Proteome of wild-type rat hippocampus at 8.5 months [1-265 of 9832]

Hippocampi were dissected from adult male wild-type rats that served as controls for a rat model of Christianson syndrome. Proteins were labelled with tandem mass tags and quantified by LC-MS/MS. The list ranks proteins by their estimated abundance in this tissue.

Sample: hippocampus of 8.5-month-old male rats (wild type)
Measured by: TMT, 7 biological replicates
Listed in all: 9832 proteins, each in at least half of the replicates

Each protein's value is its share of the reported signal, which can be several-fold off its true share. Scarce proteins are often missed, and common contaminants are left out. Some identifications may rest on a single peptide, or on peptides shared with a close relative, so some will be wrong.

gene	accession	protein	amount (ppm)
Sptbn1	A0A0G2K8W9		5300
Tuba1a	P68370	Tubulin alpha-1A chain	5200
Tubb5	P69897	Tubulin beta-5 chain	4500
Dync1h1	M0R9X8	Cytoplasmic dynein 1 heavy chain 1	4400
Cltc	F1M779	Clathrin heavy chain	4100
Atp1a2	P06686	Sodium/potassium-transporting ATPase subunit alpha-2	4100
Actb	P60711	Actin, cytoplasmic 1	4000
Mbp	P02688	Myelin basic protein	3800
Cnp	P13233	2',3'-cyclic-nucleotide 3'-phosphodiesterase	3800
AABR07025010.1	D3ZGY4	glyceraldehyde-3-phosphate dehydrogenase (phosphorylating)	3500
Hspa8	P63018	Heat shock cognate 71 kDa protein	3500
Dnm1	P21575	Dynamin-1	3500
Map1b	P15205	Microtubule-associated protein 1B	3400
Pkm	P11980	Pyruvate kinase PKM	3300
Nsf	A0A0G2K6U1	Vesicle-fusing ATPase	3300
Atp1a3	P06687	Sodium/potassium-transporting ATPase subunit alpha-3	3200
Sptbn2	F1MA36	Spectrin beta chain	3100
Dpysl2	P47942	Dihydropyrimidinase-related protein 2	2900
Hsp90aa1	P82995	Heat shock protein HSP 90-alpha	2900
Plp1	P60203	Myelin proteolipid protein	2700
Atp5f1a	P15999	ATP synthase F(1) complex subunit alpha, mitochondrial	2700
Syn1	P09951	Synapsin-1	2400
Pgk1	P16617	Phosphoglycerate kinase 1	2400
Hk1	P05708	Hexokinase-1	2400
Stxbp1	P61765	Syntaxin-binding protein 1	2400
Atp2b1	P11505	Plasma membrane calcium-transporting ATPase 1	2400
Ywhae	P62260	14-3-3 protein epsilon	2300
Nefl	P19527	Neurofilament light polypeptide	2300
Ckb	P07335	Creatine kinase B-type	2300
Aldoa	P05065	Fructose-bisphosphate aldolase A	2200
Camk2a	P11275	Calcium/calmodulin-dependent protein kinase type II subunit alpha	2100
Nefm	P12839	Neurofilament medium polypeptide	2100
Nefh	F1LRZ7	Neurofilament heavy chain	2100
Atp5f1b	P10719	ATP synthase F(1) complex catalytic subunit beta, mitochondrial	2000
Mdh2	P04636	Malate dehydrogenase, mitochondrial	2000
Hspd1	P63039	60 kDa heat shock protein, mitochondrial	2000
Slc1a2	P31596	Excitatory amino acid transporter 2	2000
Myh10	G3V9Y1	Myosin-10	1900
Atp6v1a	D4A133	V-type proton ATPase catalytic subunit A	1900
Aco2	Q9ER34	Aconitate hydratase, mitochondrial	1900
Bsn	G3V984		1900
Ap2b1	P62944	AP-2 complex subunit beta	1900
Gpi	Q6P6V0	Glucose-6-phosphate isomerase	1800
Mdh1	O88989	Malate dehydrogenase, cytoplasmic	1800
Pclo	Q9JKS6	Protein piccolo	1800
Dmxl2	F1M3W5	Dmx-like 2	1800
Eno1	P04764	Alpha-enolase	1800
Slc25a5	Q09073	ADP/ATP translocase 2	1800
Calm3	P0DP31	Calmodulin-3	1800
Cntn1	Q63198	Contactin-1	1800
Ywhaz	P63102	14-3-3 protein zeta/delta	1800
Syn2	Q63537	Synapsin-2	1800
Ncam1	A0A0G2K0M8	Neural cell adhesion molecule 1	1700
Cfl1	P45592	Cofilin-1	1700
Got2	P00507	Aspartate aminotransferase, mitochondrial	1700
Syt1	P21707	Synaptotagmin-1	1700
Ina	P23565	Alpha-internexin	1600
Pygb	P53534	Glycogen phosphorylase, brain form	1600
Gfap	P47819	Glial fibrillary acidic protein	1600
Myo5a	A0A0G2K4Y7		1600
Atp1b1	P07340	Sodium/potassium-transporting ATPase subunit beta-1	1600
Ldha	P04642	L-lactate dehydrogenase A chain	1500
Ppia	P10111	Peptidyl-prolyl cis-trans isomerase A	1500
Atp2a2	P11507	Sarcoplasmic/endoplasmic reticulum calcium ATPase 2	1500
Hspa4	F1LRV4	Heat shock 70 kDa protein 4	1400
Ap2a1	D3ZUY8	AP-2 complex subunit alpha	1400
Hbb	P02091	Hemoglobin subunit beta-1	1400
Fasn	P12785	Fatty acid synthase	1400
Atp6v1b2	P62815	V-type proton ATPase subunit B, brain isoform	1400
Alb	A0A0G2JSH5	Albumin	1400
Ppp3ca	P63329	Protein phosphatase 3 catalytic subunit alpha	1400
Syngap1	Q9QUH6	Ras/Rap GTPase-activating protein SynGAP	1400
Ryr2	B0LPN4	Ryanodine receptor 2	1400
Map6	Q63560	Microtubule-associated protein 6	1300
Basp1	Q05175	Brain acid soluble protein 1	1300
Sh3gl2	O35179	Endophilin-A1	1300
Cs	G3V936	Citrate synthase	1300
Ldhb	P42123	L-lactate dehydrogenase B chain	1300
Hspa9	P48721	Stress-70 protein, mitochondrial	1300
Tnr	A0A096MJE6		1300
Vdac1	Q9Z2L0	Non-selective voltage-gated ion channel VDAC1	1200
Pfkp	P47860	ATP-dependent 6-phosphofructokinase, platelet type	1200
Epb41l1	A0A0G2K0F3	Erythrocyte membrane protein band 4.1-like 1	1200
Got1	P13221	Aspartate aminotransferase, cytoplasmic	1200
Glul	P09606	Glutamine synthetase	1200
Hspa5	P06761	Endoplasmic reticulum chaperone BiP	1200
Atp1a1	P06685	Sodium/potassium-transporting ATPase subunit alpha-1	1200
Hsph1	Q66HA8	Heat shock protein 105 kDa	1200
Vcp	P46462	Transitional endoplasmic reticulum ATPase	1200
Gria2	G3V914	Glutamate receptor	1200
Eef1a1	P62630	Elongation factor 1-alpha 1	1200
Septin7	F1LMC7	Septin	1200
Tubb2a	P85108	Tubulin beta-2A chain	1200
Tln2	D3ZA84	Talin 2	1200
Hsp90ab1	P34058	Heat shock protein HSP 90-beta	1200
Pacsin1	Q9Z0W5	Protein kinase C and casein kinase substrate in neurons protein 1	1200
Gdi1	P50398	Rab GDP dissociation inhibitor alpha	1200
Prkca	P05696	Protein kinase C alpha type	1200
Uba1	Q5U300	Ubiquitin-like modifier-activating enzyme 1	1200
Ndufs1	Q66HF1	NADH-ubiquinone oxidoreductase 75 kDa subunit, mitochondrial	1200
Ogdh	Q5XI78	2-oxoglutarate dehydrogenase complex component E1	1200
Immt	A0A0G2JVH4	MICOS complex subunit MIC60	1200
Hspa4l	F7F2F3	Heat shock 70 kDa protein 4L	1200
Hpca	P84076	Neuron-specific calcium-binding protein hippocalcin	1200
Stip1	O35814	Stress-induced-phosphoprotein 1	1100
Atp6v0a1	Q2I6B5	V-type proton ATPase subunit a	1100
Nfasc	D3ZNW5	Neurofascin	1100
Eef2	P05197	Elongation factor 2	1100
Atp6v1e1	G3V7L8	ATPase H+ transporting V1 subunit E1	1100
Hba1	P01946	Hemoglobin subunit alpha-1/2	1100
Cand1	P97536	Cullin-associated NEDD8-dissociated protein 1	1100
Rab3a	P63012	Ras-related protein Rab-3A	1100
Gdi2	P50399	Rab GDP dissociation inhibitor beta	1100
Pfkm	Q52KS1	ATP-dependent 6-phosphofructokinase	1100
Gnao1	P59215	Guanine nucleotide-binding protein G(o) subunit alpha	1100
Wdr1	Q5RKI0	WD repeat-containing protein 1	1100
Glud1	P10860	Glutamate dehydrogenase 1, mitochondrial	1100
Slc25a3	G3V741		1100
Actn1	Q6T487	Actinin, alpha 1	1100
Idh3a	Q99NA5	Isocitrate dehydrogenase [NAD] subunit alpha, mitochondrial	1100
Plcb1	P10687	1-phosphatidylinositol 4,5-bisphosphate phosphodiesterase beta-1	1100
Napb	F8WFM2	NSF attachment protein beta	1100
Uchl1	Q00981	Ubiquitin carboxyl-terminal hydrolase isozyme L1	1000
Npepps	F1M9V7	Aminopeptidase	1000
Sucla2	F1LM47	Succinate--CoA ligase [ADP-forming] subunit beta, mitochondrial	1000
Ppp3r1	A0A0H2UHV6		1000
Atp6v1c1	Q5FVI6	V-type proton ATPase subunit C 1	1000
Pdha1	P26284	Pyruvate dehydrogenase E1 component subunit alpha, somatic form, mitochondrial	1000
Sptb	A0A140UHX6	Spectrin beta chain	1000
Dnm1l	O35303	Dynamin-1-like protein	1000
Snap91	A0A0G2K0B6	Synaptosome associated protein 91	1000
Srcin1	Q9QXY2	SRC kinase signaling inhibitor 1	1000
Dst	D3ZC56	Dystonin	1000
Gls	P13264	Glutaminase kidney isoform, mitochondrial	1000
Lrp1	G3V928	Prolow-density lipoprotein receptor-related protein 1	1000
Gda	Q9JKB7	Guanine deaminase	1000
Tomm70	Q75Q39	Mitochondrial import receptor subunit TOM70	1000
Gap43	P07936	Neuromodulin	1000
Acly	A0A0G2K5E7	ATP-citrate synthase	990
Rock2	A0A0G2K5N6	Rho-associated protein kinase	990
Cap1	Q08163	Adenylyl cyclase-associated protein 1	980
Hist1h2bq	G3V9C7	Histone H2B	970
Itpr1	P29994	Inositol 1,4,5-trisphosphate-gated calcium channel ITPR1	960
Hsp90b1	Q66HD0	Endoplasmin	960
Ywhaq	P68255	14-3-3 protein theta	960
Ppp2r1a	Q5XI34	Protein phosphatase 2 scaffold subunit A alpha	950
Prkcg	P63319	Protein kinase C gamma type	950
Pgam1	P25113	Phosphoglycerate mutase 1	950
Ap2m1	P84092	AP-2 complex subunit mu	940
Ckmt1	Q5BJT9	Creatine kinase U-type, mitochondrial	940
Myh9	G3V6P7	Myosin-9	930
Canx	P35565	Calnexin	930
Add1	D3ZZ99	Alpha-adducin	930
Prkce	P09216	Protein kinase C epsilon type	930
Ptk2b	P70600	Protein-tyrosine kinase 2-beta	930
Anxa6	Q6IMZ3	Annexin	930
LOC100911515	A0A0G2JWJ4		920
Aldoc	P09117	Fructose-bisphosphate aldolase C	920
Cyfip1	D4A8H8	Cytoplasmic FMR1-interacting protein	920
Ap2a2	P18484	AP-2 complex subunit alpha-2	920
Crmp1	Q62950	Dihydropyrimidinase-related protein 1	910
Pc	A0A0G2JTL5	Pyruvate carboxylase, mitochondrial	900
Stx1b	P61265	Syntaxin-1B	890
Add2	F8WFS9	Adducin 2	890
Calr	P18418	Calreticulin	880
Plxna4	D3ZES7	Plexin-A4	880
Cct5	Q68FQ0	T-complex protein 1 subunit epsilon	880
Pdia3	A0A0H2UHM5		870
Hnrnpu	Q6IMY8	Heterogeneous nuclear ribonucleoprotein U	870
Actr2	Q5M7U6	Actin-related protein 2	870
Hspa12a	D3ZC55	Heat shock 70 kDa protein 12A	870
Ywhah	P68511	14-3-3 protein eta	860
Gstm7	P08009	Glutathione S-transferase Mu 7	860
Pdhb	P49432	Pyruvate dehydrogenase E1 component subunit beta, mitochondrial	860
Atp2b2	P11506	Plasma membrane calcium-transporting ATPase 2	850
Amph	F1LPP0	Amphiphysin	850
Cct3	Q6P502	T-complex protein 1 subunit gamma	850
Slc1a3	A0A0G2KAS7	Amino acid transporter	840
Opa1	Q2TA68	Dynamin-like GTPase OPA1, mitochondrial	840
Snap25	P60881	Synaptosomal-associated protein 25	840
Baiap2	Q6GMN2	BAR/IMD domain-containing adapter protein 2	840
Ncdn	O35095	Neurochondrin	830
Pebp1	P31044	Phosphatidylethanolamine-binding protein 1	830
Gnb2	P54313	Guanine nucleotide-binding protein G(I)/G(S)/G(T) subunit beta-2	830
Map2k1	Q01986	Dual specificity mitogen-activated protein kinase kinase 1	830
Erc2	Q8K3M6	ERC protein 2	830
Cct8	D4ACB8	T-complex protein 1 subunit theta	820
Atp5f1c	P35435	ATP synthase F(1) complex subunit gamma, mitochondrial	820
Arf3	P61206	ADP-ribosylation factor 3	810
Dbn1	A0A0H2UHL9	Drebrin	810
Lrpprc	F1LM33	Leucine-rich PPR motif-containing protein, mitochondrial	810
Hapln1	P03994	Hyaluronan and proteoglycan link protein 1	810
Dlat	P08461	Dihydrolipoyllysine-residue acetyltransferase component of pyruvate dehydrogenase complex, mitochondrial	800
Usp9x	D3ZC84		800
Hnrnpm	F1M3D3	Heterogeneous nuclear ribonucleoprotein M	790
Ap3b2	D4AE00		790
Nme2	P19804	Nucleoside diphosphate kinase B	790
Arpc1a	Q99PD4	Actin-related protein 2/3 complex subunit 1A	790
Dld	Q6P6R2	Dihydrolipoyl dehydrogenase, mitochondrial	790
Icam5	D4A435	Intercellular adhesion molecule 5	780
Arpc2	P85970	Actin-related protein 2/3 complex subunit 2	780
Ca2	P27139	Carbonic anhydrase 2	780
Capzb	Q5XI32	F-actin-capping protein subunit beta	770
Bcan	G3V8G4	Brevican core protein	770
Tubb3	Q4QRB4	Tubulin beta-3 chain	770
Gpd1	O35077	Glycerol-3-phosphate dehydrogenase [NAD(+)], cytoplasmic	760
Wdr7	Q9ERH3	WD repeat-containing protein 7	760
Idh3B	Q68FX0	Isocitrate dehydrogenase [NAD] subunit beta, mitochondrial	760
Dctn1	D4A8U7	Dynactin subunit 1	750
Slc8a2	A0A0G2JZK7	Solute carrier family 8 member A2	750
Syp	P07825	Synaptophysin	750
Vsnl1	P62762	Visinin-like protein 1	750
Slc25a12	F1LX07	Electrogenic aspartate/glutamate antiporter SLC25A12, mitochondrial	750
Slc12a5	Q63633	Solute carrier family 12 member 5	750
Ptprz1	Q62656	Receptor-type tyrosine-protein phosphatase zeta	750
Rtn4	Q9JK11	Reticulon-4	740
Ahcyl2	D3ZWL6	Adenosylhomocysteinase-like 2	740
Gria1	P19490	Glutamate receptor 1	740
Uqcrc2	P32551	Cytochrome b-c1 complex subunit 2, mitochondrial	740
Nnt	Q5BJZ3	NAD(P) transhydrogenase, mitochondrial	730
Aars1	P50475	Alanine--tRNA ligase, cytoplasmic	730
Cct7	D4AC23	T-complex protein 1 subunit eta	720
Atp6v1h	A0A0G2K9J2	V-type proton ATPase subunit H	720
Cct2	Q5XIM9	T-complex protein 1 subunit beta	720
Sdha	Q920L2	Succinate dehydrogenase [ubiquinone] flavoprotein subunit, mitochondrial	720
Mapk1	P63086	Mitogen-activated protein kinase 1	710
Ppfia3	Q91Z79	Liprin-alpha-3	710
Oxr1	A0A0G2K7Y2	Oxidation resistance protein 1	700
Pgm1	Q499Q4		700
Cct6a	Q3MHS9	T-complex protein 1 subunit zeta	700
Camkv	Q63092	CaM kinase-like vesicle-associated protein	700
Sirt2	A0A0G2JWM2	NAD-dependent protein deacetylase	700
Dpp6	F1LMR7	A-type potassium channel modulatory protein DPP6	690
Pygm	G3V8V3	Alpha-1,4 glucan phosphorylase	690
Acat1	P17764	Acetyl-CoA acetyltransferase, mitochondrial	690
Atp5po	Q06647	ATP synthase peripheral stalk subunit OSCP, mitochondrial	690
Cycs	P62898	Cytochrome c, somatic	690
Tuba4a	Q5XIF6	Tubulin alpha-4A chain	690
Me3	F1M5N4	Malic enzyme	680
Kif5c	P56536	Kinesin heavy chain isoform 5C	680
Ubr4	A0A0G2JU89	Ubiquitin protein ligase E3 component n-recognin 4	680
Cacna2d1	Q9ERS3	Calcium voltage-gated channel auxiliary subunit alpha2delta 1	680
Abat	P50554	4-aminobutyrate aminotransferase, mitochondrial	680
Cpne6	D4ACG7	Copine-6	680
Napg	A0A0G2K350	Gamma-soluble NSF attachment protein	680
Eea1	A0A0G2K051	Early endosome antigen 1	680
Ywhab	P35213	14-3-3 protein beta/alpha	670
Cct4	Q7TPB1	T-complex protein 1 subunit delta	670
Gpd2	P35571	Glycerol-3-phosphate dehydrogenase, mitochondrial	670
Tagln3	P37805	Transgelin-3	660
Uqcrc1	Q68FY0	Cytochrome b-c1 complex subunit 1, mitochondrial	660
Dlg2	Q63622	Disks large homolog 2	660
Fscn1	P85845	Fascin	660
Fh	P14408	Fumarate hydratase, mitochondrial	660
Slc25a11	G3V6H5	Mitochondrial 2-oxoglutarate/malate carrier protein	660
Phb2	Q5XIH7	Prohibitin-2	650
Ywhag	P61983	14-3-3 protein gamma	650
Tpp2	Q64560	Tripeptidyl-peptidase 2	650
Ndufv1	Q5XIH3	NADH dehydrogenase [ubiquinone] flavoprotein 1, mitochondrial	650
Myo18a	A0A0G2JY08	Myosin XVIIIa	650
Pfn2	D3ZDU5	Profilin	650
Eno2	P07323	Gamma-enolase	650
Gnai2	P04897	Guanine nucleotide-binding protein G(i) subunit alpha-2	650
Matr3	A0A0G2JSR7	Matrin-3	650
Ehd3	Q8R491	EH domain-containing protein 3	650

Spectrin, tubulins, dynein, clathrin and Na+/K+-ATPase subunits dominate the top, together with synaptic proteins such as dynamin-1, synapsin-1, Munc18-1 and bassoon. Myelin basic protein, CNP and PLP1 rank highly, in keeping with the myelinated fibres running through the adult hippocampus.